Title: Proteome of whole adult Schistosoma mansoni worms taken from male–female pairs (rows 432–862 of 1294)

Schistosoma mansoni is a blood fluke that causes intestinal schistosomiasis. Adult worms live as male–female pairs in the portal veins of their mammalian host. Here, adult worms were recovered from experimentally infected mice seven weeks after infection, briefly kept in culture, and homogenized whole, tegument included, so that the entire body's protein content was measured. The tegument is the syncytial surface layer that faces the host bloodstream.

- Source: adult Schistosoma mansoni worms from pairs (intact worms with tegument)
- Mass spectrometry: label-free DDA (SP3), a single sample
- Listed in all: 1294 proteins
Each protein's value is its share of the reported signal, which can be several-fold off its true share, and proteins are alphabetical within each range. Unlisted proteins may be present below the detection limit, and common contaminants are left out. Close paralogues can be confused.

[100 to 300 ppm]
- c8198_g8_i1, Putative programmed cell death [G4VNL4]
- cb1.1, Cathepsin B-like peptidase (C01 family) [Q8MNY2]
- P01634, Ig kappa chain V-V region MOPC 21 from Mus musculus
- P01878, Ig alpha chain C region from Mus musculus
- PDE, Ecto-phosphodiesterase [C4QCZ2]
- Rhoa/Rhoc, Transforming protein RhoA [Q9QUI0] from Mus musculus
- Rnf20, E3 ubiquitin-protein ligase BRE1A [Q5DTM8] from Mus musculus
- Rpl23, Large ribosomal subunit protein uL14 [P62830] from Mus musculus
- SMA1, Calcium-transporting ATPase [Q27779]
- Smp_000240.2, Fusion [G4LVS7]
- Smp_000460, Uncharacterized protein [G4LYJ0]
- Smp_002600.1, Lysosomal Pro-Xaa carboxypeptidase (S28 family) [G4VF49]
- Smp_003660, Putative dead box ATP-dependent RNA helicase [G4V6L7]
- Smp_004810.3, Protein-serine/threonine phosphatase [G4VD64]
- Smp_005060.1, Uncharacterized protein [G4V5M2]
- Smp_005720, Putative aquaporin-3 [G4V740]
- Smp_006000, Putative eukaryotictranslation initiation factor 3 subunit [G4V713]
- Smp_009310.2, Putative plasminogen activator inhibitor 1 RNA-binding protein (PAI1 RNA-binding protein 1) (PAI-RBP1) (SERPINE1 mRNA-binding protein 1) [G4VL28]
- Smp_009320.1, Elongin-C [G4VL25]
- Smp_009690.1, 60S acidic ribosomal protein P0 [C4PZS5]
- Smp_010230, Uncharacterized protein Smp_010230 [G4LUG8]
- Smp_011560, Putative tetraspanin [G4VS95]
- Smp_011570.2, 40S ribosomal protein S4 [G4VS96]
- Smp_012720, Coronin [G4V9G1]
- Smp_014570.2, Smp_014570.2 [G4VBU3]
- Smp_015090, Coatomer subunit beta [G4VGB4]
- Smp_016630.1, Putative trimeric G-protein alpha o subunit [G4VKX0]
- Smp_019310, Cytoplasmic dynein light chain, putative [G4LUC6]
- Smp_020550, Low-density lipoprotein receptor (Ldl) [G4M010]
- Smp_023010, ATPase inhibitor-like protein trans-spliced [Q26549]
- Smp_024140.4, Polyadenylate-binding protein [G4VQ61]
- Smp_027550.1, Putative RNA-binding protein [G4VIC8]
- Smp_030290, Putative prefoldin subunit 2 [G4VFN5]
- Smp_031770.14, Putative tropomyosin [G4VN72]
- Smp_032180, ADP-ribosylation factor, arf, putative [G4LYN4]
- Smp_034550, Putative alpha-actinin [G4V935]
- Smp_038680, Putative small nuclear ribonucleoprotein G (Snrnp-G) [G4VI89]
- Smp_039000, ATP synthase delta chain, putative [G4LWT1]
- Smp_040570.1, Putative rab5 [G4VB69]
- Smp_040800, Putative glycyl-tRNA synthetase [G4VFP9]
- Smp_042140, Putative dynein light chain [G4VJT7]
- Smp_042400, Mesencephalic astrocyte-derived neurotrophic factor homolog [G4VJE7]
- Smp_043150, Putative smirv1 protein [Q04702]
- Smp_044280.1, Putative fibrillarin [G4VDA4]
- Smp_047200, Putative 60s ribosomal protein L3 [G4VN87]
- Smp_048650, Putative histidine triad (Hit) protein [G4VSA6]
- Smp_049520, Putative wd repeat protein SL1-17 [G4V906]
- Smp_051260, 60S ribosomal protein L8, putative [G4LY29]
- Smp_051390, NIF3-like protein 1 [G4LY02]
- Smp_052060, Succinate--CoA ligase [G4VI16]
- Smp_052910, Skp1-related [G4VGF4]
- Smp_053130, 40S ribosomal protein S6 [G4LXT2]
- Smp_053610, Seryl-tRNA synthetase [G4VIZ9]
- Smp_054410, Putative adenine phosphoribosyltransferase [G4VQJ3]
- Smp_055210, Microsomal GST-3 [G4VH65]
- Smp_055400, Putative tubulin-specific chaperone B (Tubulin folding cofactor B) [G4V5V7]
- Smp_056810.3, Heterogeneous nuclear ribonucleoprotein,putative [G4LYB8]
- Smp_061940.1, Putative adenylate kinase 1 [G4VNE5]
- Smp_062070.1, Sulfide quinone reductase, putative [G4LZN7]
- Smp_062630, Putative dynactin subunit [G4VJL0]
- Smp_062790, GrpE protein homolog [G4VA96]
- Smp_065110, Putative leucine zipper-ef-hand containing transmembrane protein [G4VCR1]
- Smp_065980, Putative heat shock protein 70 (Hsp70)-interacting protein [G4VP35]
- Smp_066590, LYR motif-containing protein 4 [G4VM11]
- Smp_066760.2, Putative merlin/moesin/ezrin/radixin [G4VND1]
- Smp_067900, Cdc37-related [G4LZY4]
- Smp_068920.3, Putative centromere/microtubule binding protein cbf5 [G4VQ99]
- Smp_071140, Adducin related protein [G4V7X9]
- Smp_072080, Pyruvoyl tetrahydrobiopterin synthase, putative [G4M0A6]
- Smp_075400.1, RGS domain-containing protein [G4LX25]
- Smp_075770, Uncharacterized protein [G4LW75]
- Smp_079450, Subfamily M16B non-peptidase homologue (M16 family) [G4VM18]
- Smp_080670, Uncharacterized protein [G4LZQ3]
- Smp_081430, Short chain dehydrogenase,putative [G4LV77]
- Smp_081460.3, 6-phosphogluconolactonase [G4LV80]
- Smp_085110.2, Dihydropyrimidinase related protein-2 (M38 family) [G4VES1]
- Smp_085520, Vacuolar ATP synthase subunit e, putative [G4M0F7]
- Smp_086590, Putative actin-depolymerizing factor [G4VGX1]
- Smp_094880, Putative starch branching enzyme II [G4V966]
- Smp_095620.1, 4.1 G protein, putative [G4M101]
- Smp_097660, DEAD box ATP-dependent RNA helicase, putative [G4LXB6]
- Smp_097750, Cold shock domain protein A, putative [G4LXC4]
- Smp_099890, Receptor expression-enhancing protein [G4VAD1]
- Smp_102690.3, Eukaryotic translation initiation factor 2c,putative [C4QPD1]
- Smp_103320, Nuclear movement protein nudc, putative [G4LYV3]
- Smp_104470.1, Lysine--tRNA ligase [G4M0E0]
- Smp_105680.2, Dolichyl-diphosphooligosaccharide--protein glycosyltransferase subunit 1 [G4LWC9]
- Smp_120700.1, Cofilin, actophorin, putative [G4LX89]
- Smp_121950, Uncharacterized protein [G4VAU6]
- Smp_121990, Putative glycerol-3-phosphate dehydrogenase [G4VAV1]
- Smp_123440.1, Putative fad oxidoreductase [G4VF64]
- Smp_123670, Acid phosphatase-related [G4VLJ3]
- Smp_125640, Syntaxin-12, putative [G4LZ54]
- Smp_126120, Uncharacterized protein [G4VB02]
- Smp_126500, Putative tensin [G4VN41]
- Smp_126510, Uncharacterized protein [G4VN40]
- Smp_127840, Dipeptidyl-peptidase 9 (S09 family) [G4VMP5]
- Smp_128370, Putative glutamate synthase [G4VS93]
- Smp_129610, Putative malate dehydrogenase [G4V698]
- Smp_130260, Uncharacterized protein [G4VMK3]
- Smp_131790, Uncharacterized protein [G4V8Q2]
- Smp_135080.2, Putative microtubule-associated protein [G4VD23]
- Smp_136240.6, Putative vesicle-associated membrane protein (Vamp) [G4VKP4]
- Smp_138760, Uncharacterized protein [G4LW37]
- Smp_140490, Putative membrane traffic protein [G4V9S3]
- Smp_141360, Pyruvate carboxylase [G4V7Q4]
- Smp_141630.2, Splicing factor 3b, subunit 1-related [G4V6E2]
- Smp_142100, Uncharacterized protein [G4LV18]
- Smp_143140, Putative eukaryotic translation elongation factor [G4VI96]
- Smp_143150, Putative eukaryotic translation elongation factor [G4VI95]
- Smp_144000, Putative cytochrome C oxidase polypeptide vib [C4Q820]
- Smp_148990, Nucleolar protein NOP56, putative [G4LWK9]
- Smp_149150, Putative acyl-CoA-binding protein (Acbp) (Diazepam binding inhibitor) (Dbi) (Endozepine) [G4VH95]
- Smp_149910, Lar interacting protein (Lip)-related protein [G4VI40]
- Smp_150640, Uncharacterized protein [G4LXS6]
- Smp_152710.2, Glutathione-s-transferase omega,putative [G4M1D8]
- Smp_153000, Uncharacterized protein [G4VMV6]
- Smp_154610.1, Uncharacterized protein [G4LUS3]
- Smp_154760, Egf-like domain protein [G4V9N7]
- Smp_157010, Putative titin [G4VNR5]
- Smp_157590, Uncharacterized protein [G4VAI6]
- Smp_160540, Uncharacterized protein [G4LZJ2]
- Smp_161350, Putative succinate semialdehyde dehydrogenase [G4V9C8]
- Smp_163580, Rab6, putative [G4LXF1]
- Smp_166170, Uncharacterized protein [G4VJI2]
- Smp_171580, Aromatic-L-amino-acid decarboxylase (EC 4.1.1.28) (AADC) (DOPA decarboxylase) (DDC),putative [G4LVM4]
- Smp_171780, Uncharacterized protein [G4VJ77]
- Smp_172110, Putative shc transforming protein [G4V9L3]
- Smp_173480, Family T2 unassigned peptidase (T02 family) [G4V9Q9]
- Smp_174490, Uncharacterized protein [G4LZT0]
- Smp_174510, Putative dynein light chain [G4V850]
- Smp_179180, 40S ribosomal protein SA [G4VAS0]
- Smp_180000, Putative 40s ribosomal protein S9 [G4VTQ8]
- Smp_180530.4, Phosphoglucomutase, putative [C4QPU8]
- Smp_181220, Uncharacterized protein [G4LWD1]
- Smp_185230, Arginine/serine-rich splicing factor, putative [G4LVE5]
- Smp_187140, Subfamily C1A non-peptidase homologue (C01 family) [G4LUV4]
- Smp_195040, Fimbrin, putative [G4LXQ9]
- Smp_195060, Uncharacterized protein [G4VRD0]
- Smp_197370, Fibrillar collagen NC1 domain-containing protein [G4VFE1]
- Smp_198650, Putative ankyrin 2,3/unc44 [G4VPM8]
- Smp_198750, Pinn, putative [G4LXC1]
- Smp_203580, Venom protein [G4VTQ2]
- Smp_210370, Ormdl proteins, putative [G4LWX4]
- Smp_212190, Acetyltransferase component of pyruvate dehydrogenase complex [G4M1K9]
- Sptan1, Spectrin alpha chain, non-erythrocytic 1 [P16546] from Mus musculus

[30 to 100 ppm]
- Aco2, Aconitate hydratase, mitochondrial [Q99KI0] from Mus musculus
- ATPDase1, ATP-diphosphohydrolase 1 [Q7YTA4]
- Ces1c, Carboxylesterase 1C [P23953] from Mus musculus
- CO2, Cytochrome c oxidase subunit 2 [Q9MD49]
- Ctsb, Cathepsin B [P10605] from Mus musculus
- dohh, Deoxyhypusine hydroxylase [G4VSX8]
- Gapdh, Glyceraldehyde-3-phosphate dehydrogenase [P16858] from Mus musculus
- HMGB1, High mobility group B1 [Q6RYS1]
- hmgb2, High mobility group protein [Q1JPR1]
- P01631, Ig kappa chain V-II region 26-10 from Mus musculus
- P01638, Ig kappa chain V-V region L6 from Mus musculus
- P06330, Ig heavy chain V region AC38 205.12 from Mus musculus
- Ppp3r1, Calcineurin subunit B type 1 [Q63810] from Mus musculus
- Rab3d, Ras-related protein Rab-3D [P35276] from Mus musculus
- Rbbp7, Histone-binding protein RBBP7 [Q60973] from Mus musculus
- Rps5, Small ribosomal subunit protein uS7 [P97461] from Mus musculus
- Smp_000040, Kinesin light chain, putative [G4LUF7]
- Smp_000260, Saposin containing protein [G4LVS4]
- Smp_000280, Trematode Eggshell Synthesis domain containing protein [G4LVS2]
- Smp_000755, Family M13 non-peptidase homologue (M13 family) [G4V669]
- Smp_000810.1, Similar to TatD DNAse domain containing 1 [G4V664]
- Smp_001170, Eukaryotic translation initiation factor 3 subunit A [G4V5Q4]
- Smp_001360, Thymidylate kinase [C4PXA6]
- Smp_002410, 14-3-3 epsilon 2 [Q95W36]
- Smp_002550.1, RNA-binding protein 8A [G4VF55]
- Smp_003970, Putative elongation factor-1 beta,delta [G4V6C2]
- Smp_004020, Putative chromosome transmission fidelity factor [G4V6B6]
- Smp_004350, Ubiquitin-conjugating enzyme E2 l, putative [G4LXI7]
- Smp_004940, Putative 60s ribosomal protein L35 [G4V5M1]
- Smp_005260.1, RNA and export factor binding protein, putative [G4LZ20]
- Smp_005670, Rab11, putative [G4LZE2]
- Smp_005790, Putative gtp-binding protein (Q) alpha-11 subunit, gna11 [G4V734]
- Smp_005900, Putative bcl2-associated athanogene [G4V719]
- Smp_006320.1, Gap associated protein-related [G4VQQ6]
- Smp_007630.2, Putative polyadenylate binding protein [G4VPZ5]
- Smp_007660, Putative transcription elongation factor s-II [G4VPZ1]
- Smp_008320, Putative pap-inositol-1,4-phosphatase [G4V7H0]
- Smp_010670, Putative abnormal long morphology protein 1 (Sp8) [G4VMN9]
- Smp_010710, NADH dehydrogenase [ubiquinone] flavoprotein 1, mitochondrial [G4VMP3]
- Smp_011270.3, Putative sj-Ts4 protein [G4VD85]
- Smp_012800, Barrier-to-autointegration factor-like protein [G4V9G9]
- Smp_012930, Inosine-5-monophosphate dehydrogenase [G4V9I5]
- Smp_013470.2, Putative ribosomal protein S2 [G4VH46]
- Smp_013840.2, Non-specific serine/threonine protein kinase [G4LVH5]
- Smp_014610, Uncharacterized protein [G4VBU7]
- Smp_014660.1, Rab-related GTP-binding protein [Q26554]
- Smp_014670.2, Adducin related protein [G4VBV5]
- Smp_015690, Nucleolar protein 12 [G4VSL0]
- Smp_015860, Acyl carrier protein [G4VSN6]
- Smp_017070, Putative 26s protease regulatory subunit S10b [G4VTJ6]
- Smp_017230, Nicotinate phosphoribosyltransferase related pre-B cell enhancing factor [G4VE80]
- Smp_017450, Uncharacterized protein [G4LW68]
- Smp_018260, Glycogen [starch] synthase [G4VGQ5]
- Smp_018530.1, Putative nascent polypeptide associated complex alpha subunit (Nac alpha) [G4VGM8]
- Smp_019690, Splicing factor u2af large subunit, putative [C4Q2F6]
- Smp_020370, Reticulon-like protein [G4V8C2]
- Smp_020800, Cysteine and histidine-rich domain (Chord)-containing, zinc binding protein, putative [G4LYA2]
- Smp_021140, Putative ribosomal protein S7 [G4VDK2]
- Smp_022990, Putative voltage-dependent anion-selective channel [G4VN15]
- Smp_023530, Putative nucleosome assembly protein [G4VFS5]
- Smp_024520, Rab GDP dissociation inhibitor [G4VC26]
- Smp_024850, Putative 60s ribosomal protein L17 [G4VMA5]
- Smp_025100, U5 snrnp-specific protein-related [G4VPH0]
- Smp_025510, Putative skd/vacuolar sorting [G4VPD0]
- Smp_025830, Putative adp-ribosyl cyclase [G4VAQ4]
- Smp_026770, Putative small nuclear ribonucleoprotein-associated protein [G4VKW3]
- Smp_026910.1, Lipase maturation factor [G4VFY8]
- Smp_027870, Uncharacterized protein [C4Q4V9]
- Smp_027880, Prefoldin subunit 6 [C4Q4W0]
- Smp_028070.2, Bicaudal D-like protein [G4V630]
- Smp_028200, Troponin I (TnI), putative [G4LWY1]
- Smp_030830.2, Rna-binding ras-gap sh3 binding protein related [G4VLS7]
- Smp_031310, 40S ribosomal protein S26 [G4VPM7]
- Smp_031770.2, Putative tropomyosin [G4VN65]
- Smp_031770.9, Putative tropomyosin [G4VN73]
- Smp_031880, Basigin related [C4Q5U5]
- Smp_032760, Putative ribosomal protein S11 [G4VDH7]
- Smp_033660, N-acetylglucosamine-6-phosphate deacetylase [G4LVB5]
- Smp_034120, Synaptosomal-associated protein [G4V9U7]
- Smp_034190.2, Putative dead box ATP-dependent RNA helicase [G4VEF4]
- Smp_034870, AP complex subunit beta [G4V844]
- Smp_034940.2, Uncharacterized protein [G4V839]
- Smp_035030, Putative atp-dependent RNA helicase [G4V825]
- Smp_035260.1, Epidermal growth factor receptor kinase substrate eps8-related protein [G4V7Z9]
- Smp_035470, Dolichyl-diphosphooligosaccharide--protein glycosyltransferase 48 kDa subunit [G4V7R9]
- Smp_035580, Serine/threonine-protein phosphatase [G4V7P4]
- Smp_036270.10, Putative arginine/serine-rich splicing factor [G4V6F4]
- Smp_037910, Succinate dehydrogenase [ubiquinone] cytochrome b small subunit [G4V6D5]
- Smp_038870.2, NADH-ubiquinone oxidoreductase, putative [G4LUK7]
- Smp_039490.1, RRM domain-containing protein [G4VKF3]
- Smp_040970.1, V-type proton ATPase subunit a [G4V7J8]
- Smp_041430.1, 14-3-3 protein, putative [G4LWW0]
- Smp_041460, Tetraspanin, putative [G4LWW2]
- Smp_041480.3, Rna recognition motif (Rrm) domain containing protein, putative [G4LWW5]
- Smp_041650, Putative 40s ribosomal protein S27 [G4VN01]
- Smp_041770, Serine/threonine kinase [G4VJQ1]
- Smp_043030, Phosphotransferase [G4VIV9]
- Smp_043940.1, Synaptosomal associated protein, putative [G4M0T5]
- Smp_044010.1, Putative tropomyosin [G4VD37]
- Smp_044680, Uncharacterized protein [G4LY51]
- Smp_044810, Uncharacterized protein [G4VBK2]
- Smp_045610, Rho GDP-dissociation inhibitor-related [G4VK76]
- Smp_046020, Protein phosphatase 1 regulatory subunit 7 [G4VPR7]
- Smp_046290, Putative marvel-containing potential lipid raft-associated protein [G4VKT0]
- Smp_047360.2, Ubx6(Yeast)-related [G4VBJ2]
- Smp_050630, Putative synaptotagmin [G4VI98]
- Smp_050880, UPF0587 protein [G4VMI8]
- Smp_051230.4, Tar DNA-binding protein, putative [G4LY33]
- Smp_051550.1, Pyridoxamine 5-phosphate oxidase [G4M1K6]
- Smp_051990, TGc domain-containing protein [G4VI28]
- Smp_055990, Adenylosuccinate synthetase [C4QCD2]
- Smp_058690, Glutathione peroxidase [G4LX61]
- Smp_058980.2, Putative oxysterol-binding protein 1 [G4VJ23]
- Smp_059130.1, Putative cyln2 (Cytoplasmic linker protein-115) (Clip-115) [G4VJ39]
- Smp_059340.2, Guanine nucleotide-binding protein G(S) subunit alpha (Adenylate cyclase-stimulating G alpha protein),putative [C4QDC6]
- Smp_060010, Putative ubx domain containing protein [G4VAK6]
- Smp_060190.4, Ctg4a-related [G4VQM1]
- Smp_060910, Putative small nuclear ribonucleoprotein f (Snrnp-f) [G4VBP6]
- Smp_060950, Putative soluble NSF attachment protein (SNAP) [G4VBQ1]
- Smp_061560, Mitochondrial import inner membrane translocase subunit [G4VKK3]
- Smp_062250.1, Essential myosin light chain [Q26572]
- Smp_062300.1, Putative rac gtpase [G4VMJ9]
- Smp_062950, Growth factor receptor-bound protein, putative [G4M1G7]
- Smp_063300, 60S ribosomal protein L36-like protein [Q15ET2]
- Smp_064360, Putative rna and export factor binding protein [G4VKD0]
- Smp_064430, Protein quiver [G4VKC4]
- Smp_065210.2, Pre-mRNA-splicing factor SYF2 [G4VCS4]
- Smp_066410, Dihydrolipoamide acetyltransferase component of pyruvate dehydrogenase complex [G4LZ03]
- Smp_066610.1, Protein FAM136A [G4LVF8]
- Smp_066740, Mitochondrial 60S ribosomal protein L7/L12,putative [G4LVG9]
- Smp_067140, Putative rab9 and [G4V6R4]
- Smp_068530, Putative syntenin [G4VM57]
- Smp_069120, Synaptotagmin, putative [G4LZR2]
- Smp_069770, Putative nadh-ubiquinone oxidoreductase 24 kD subunit [G4VK53]
- Smp_071390, Adenylate kinase 1 [G4V9S0]
- Smp_071840, 6-phosphogluconate dehydrogenase, decarboxylating [G4VCY4]
- Smp_072900.1, Hsp90 co-chaperone (Tebp), putative [G4LW12]
- Smp_073590, GTP-binding protein-like protein [G4V709]
- Smp_073720.1, Actin-related protein 2/3 complex subunit 5 [G4V6Z7]
- Smp_073930.2, Rac-alpha serine/threonine-protein kinase (Ec 2.7.1.37) (Rac-pk-alpha)(Akt1 kinase) (Protein kinase b) (Pkb) (C-akt) (Thymoma viral proto-oncogene) [G4M055]
- Smp_074150, Annexin B22 [C4QH88]
- Smp_074390, Putative eukaryotic translation initiation factor 4e-binding protein [G4VLC5]
- Smp_074450, Uncharacterized protein [G4VRC9]
- Smp_074870, Uncharacterized protein [G4VH20]
- Smp_075210.1, Putative prohibitin [G4VS58]
- Smp_075350, Expressed conserved protein [G4LX32]
- Smp_075940, Prohibitin, putative [G4LUW0]
- Smp_076740, Putative 30s ribosomal protein S8 [G4VGR1]
- Smp_077920, Trematode Eggshell Synthesis domain containing protein [G4LVS0]
- Smp_077980, Putative neuroendocrine convertase 2 (EC 3.4.21.94) (NEC 2) (PC2) (Prohormone convertase 2) (Proprotein convertase 2) (KEX2-like endoprotease 2) [G4V878]
- Smp_079240, Deoxyuridine 5-triphosphate nucleotidohydrolase [G4V790]
- Smp_079430.2, GTP-binding nuclear protein [G4V793]
- Smp_081900.1, Membrane attack complex inhibition factor [G4VAS6]
- Smp_082560.1, Zinc finger Ran-binding domain-containing protein 2 [G4M1D1]
- Smp_082570, CDGSH-type Zn finger-containing protein-like protein [Q15ES6]
- Smp_083040.1, Adducin related protein [G4V775]
- Smp_083080.1, Aha1_N domain-containing protein [G4V7D8]
- Smp_083650, Putative cystathionine beta-lyase [G4V6T2]
- Smp_083720, Putative mitochondrial phosphate carrier protein [G4V6T6]
- Smp_083730.1, Ovule protein [G4V6T7]
- Smp_084620, PC4 domain-containing protein [G4V6D6]
- Smp_085290.1, Tropomyosin, putative [G4LV43]
- Smp_085300, 60S ribosomal protein L22, putative [G4LV42]
- Smp_085740, Abl-binding protein-related [G4VF34]
- Smp_086750, Putative zinc finger protein [G4VKL6]
- Smp_087620, Putative programmed cell death 6-interacting protein [G4VFA5]
- Smp_087940.1, Putative gaba(A) receptor-associated protein [G4VLS0]
- Smp_088650, Putative adp-ribosylation factor, arf [G4VDJ6]
- Smp_088950, Hypoxia upregulated 1 (Hyou1)-related [G4VAR6]
- Smp_089060.3, Putative eukaryotic translation initiation factor 4h [G4VHL6]
- Smp_089700, Integrin beta [G4V5U8]
- Smp_090230, Putative 60s ribosomal protein L13a [G4VQW2]
- Smp_090860, protein-serine/threonine phosphatase [G4V8L2]
- Smp_091640, 40S ribosomal protein S24 [G4VLN8]
- Smp_093750.2, Eukaryotic translation initiation factor 2 alpha subunit [Q95W35]
- Smp_093830.1, CSP domain-containing protein [G4LYZ0]
- Smp_096010, DNAj homolog subfamily A member, putative [G4M0M8]
- Smp_096450.1, Putative 116 kD U5 small nuclear ribonucleoprotein component [G4VR48]
- Smp_097240.1, Protein MEMO1 [G4V8U3]
- Smp_097560, Protein phosphatase inhibitor, putative [G4M0N4]
- Smp_099800, Uncharacterized protein [G4VGH2]
- Smp_100130.1, GYF domain-containing protein [G4VG83]
- Smp_102210, Uncharacterized protein [G4VTI0]
- Smp_103310, Signal recognition particle 9 kD protein,putative [G4LYV4]
- Smp_103470.1, Mago nashi protein homolog [C4QPK6]
- Smp_103740.1, Putative ef hand containing protein [G4VRV1]
- Smp_105700, U520, putative [G4LWC6]
- Smp_105970.1, Caprin-1 [G4VEP8]
- Smp_106010, Uncharacterized protein [G4VEP5]
- Smp_114390, Glucosamine-6-phosphate isomerase, putative [G4LUQ6]
- Smp_114900, Putative xaa-pro dipeptidase pepd/pepq [G4VJ73]
- Smp_119310, Putative 26s protease regulatory subunit [G4VIG2]
- Smp_121660, Prohormone-4 [G4LZA8]
- Smp_123270, Putative sj-Ts1 [G4VLL6]
- Smp_123990, Putative threonyl-tRNA synthetase [G4V6P2]
- Smp_125480, Uncharacterized protein [G4VDC1]
- Smp_126260, Serine/threonine-protein phosphatase [G4VPZ6]
- Smp_126550, Uncharacterized protein [G4VGG7]
- Smp_126670, Proteasome assembly chaperone 2 [G4V7G3]
- Smp_126990, Putative synapsin [G4VIG8]
- Smp_128000, Uncharacterized protein [G4VKU6]
- Smp_128610, Cytochrome-c oxidase [G4VS06]
- Smp_129340, Lissencephaly-1 homolog [C4Q0P6]
- Smp_130230, Rac gtpase, putative [C4Q192]
- Smp_130520.1, Prominin (Prom) protein, putative [G4LYQ2]
- Smp_131280, Putative bcl-2 homologous antagonist/killer (Bak) [G4VKX7]
- Smp_132300, Kinesin-like protein [G4VGN0]
- Smp_133600, Putative utp-glucose-1-phosphate uridylyltransferase 2 (Udp-glucose pyrophosphorylase 2) [G4VDL3]
- Smp_134010.1, Putative zinc finger protein [G4VE14]
- Smp_135560, Putative collagen alpha-1(I) chain [G4VIR6]
- Smp_136960, Putative sideroflexin 1,2,3 [G4VHB5]
- Smp_136990, Putative dynactin subunit 3 (Dynactin light chain p24) [G4VHB1]
- Smp_137170, Calcium-transporting ATPase [G4VID8]
- Smp_138210, Uncharacterized protein [G4VFG4]
- Smp_138600, Uncharacterized protein [C4Q5J1]
- Smp_139110, Ankyrin 2,3/unc44, putative [C4Q5U3]
- Smp_139120, Uncharacterized protein [C4Q5Q2]
- Smp_139810, Putative ubiquitin-protein ligase BRE1 [G4VDG5]
- Smp_140000, Putative tetraspanin-CD63 receptor [G4VMX3]
- Smp_140100, Putative double-stranded rna-binding protein zn72d [G4VMZ1]
- Smp_140610, Purple acid phosphatase [C4Q6M8]
- Smp_142450, Putative rap1 and [G4VE67]
- Smp_143410, Uncharacterized protein [G4M0K2]
- Smp_144280, Putative tensin [G4VB70]
- Smp_144570, Serine hydroxymethyltransferase [G4V7S8]
- Smp_146190, 40S ribosomal protein S21 [G4VQS2]
- Smp_146250, Alpha-l-fucosidase, putative [G4LY49]
- Smp_150460, Copper transport protein atox1-related [G4VGF2]
- Smp_150690.2, Proliferation-associated protein 2G4, 38kDa (M24 family) [G4LXR7]
- Smp_151600, Putative neuronal calcium sensor [G4V5N3]
- Smp_152650, SWI/SNF complex-related [G4LYB9]
- Smp_153990, Uncharacterized protein [G4VJ55]
- Smp_154420.1, Clathrin heavy chain [G4VAK4]
- Smp_154580, Putative rab 3 and [G4VJY6]
- Smp_155310.1, Tetraspanin, putative [G4LUN6]
- Smp_156510, Uncharacterized protein [G4VCA3]
- Smp_158930, Uncharacterized protein [G4VHW1]
- Smp_159230, Putative quinone oxidoreductase [G4VKE4]
- Smp_162630.1, Putative ubiquitin-activating enzyme e1 [G4VH12]
- Smp_163050, Isocitrate dehydrogenase [G4LUW3]
- Smp_163110, Putative dead box ATP-dependent RNA helicase [G4VST9]
- Smp_163210, Putative WD-repeat protein [G4V688]
- Smp_163570, Ryanodine receptor related [G4LXE8]
- Smp_163840, HSac2 domain-containing protein [G4VTM0]
- Smp_163920, Putative titin [G4VTL1]
- Smp_163970, Carboxypeptidase [G4VL47]
- Smp_164210, Synaptosomal-associated protein [G4V876]
- Smp_167330, Succinyl-CoA synthetase beta chain, putative [G4LX99]
- Smp_168170, Metallophos domain-containing protein [G4VFG2]
- Smp_168500, Hypoxanthine-guanine phosphoribosyltransferase,putative [G4LWQ1]
- Smp_169340, Protein MIX23 [G4VKL7]
- Smp_170030, Sh3 domain-binding glutamic acid-rich-like protein [G4VTS1]
- Smp_170330, Putative collagen alpha-1(V) chain [G4V8A7]
- Smp_170340, Putative collagen alpha-1(V) chain [G4V8A8]
- Smp_171540.1, Ribosome-binding protein 1 (Ribosome receptor protein) (MRRp), putative [G4LVL8]
- Smp_172730, Putative aldehyde dehydrogenase [G4VQD9]
- Smp_173840, 26S protease regulatory subunit, putative [C4QMB3]
- Smp_174390, Serine-threonine kinase receptor-associated protein (Strap), putative [C4QMI1]
- Smp_175250, 26S proteasome regulatory subunit rpn2,putative [C4QMW7]
- Smp_175460, Uncharacterized protein [G4VJV5]
- Smp_175620, Putative rhoptry protein [G4VMK6]
- Smp_175840, Nuclease-related [G4LXC5]
- Smp_175850, Nuclease-related [G4LXC6]
- Smp_176040, Eukaryotictranslation initiation factor,putative [G4LV90]
- Smp_179270.1, Putative heterogeneous nuclear ribonucleoprotein (Hnrnp) [G4VLD4]
- Smp_179610, Putative arf gtpase-activating protein [G4VTQ3]
- Smp_179650.2, Putative chromobox protein [G4VDS8]
- Smp_179710, Serine hydroxymethyltransferase [G4VGW4]
- Smp_180810, Putative kunitz-type protease inhibitor [G4V6G8]
- Smp_186650, Putative f-actin capping protein beta subunit [G4VBT5]
- Smp_193440, Putative p30 dbc protein [G4VTQ7]
- Smp_194810, Band 4.1-like protein [G4VQJ7]
- Smp_196160, Putative isocitric dehydrogenase subunit alpha [G4VN05]
- Smp_199860, 6-phosphogluconate dehydrogenase,putative [G4M238]
- Smp_200240, Smp_200240 [G4V5S1]
- Smp_200330, Uncharacterized protein Smp_200330 [G4V6P1]
- Smp_203280, Uncharacterized protein Smp_203280 [G4VMU5]
- Smp_206010, Uncharacterized protein [G4M276]
- Smp_210150, Putative cortactin [G4VKJ4]
- Smp_210190, Ubiquitin-like protein 5 [G4LVJ7]
- Smp_210780, Putative vacuolar protein sorting 26, vps26 [G4VA73]
- SmTAL10, Putative tegumental protein [G4VRC7]
- SmTAL12, Putative 22.6kDa tegument-associated antigen [G4VR24]
- UPPB, Inactive uridine phosphorylase B [G4VGH9]
- VacAg-Mo.1, Gp18-22 Sm [Q04171]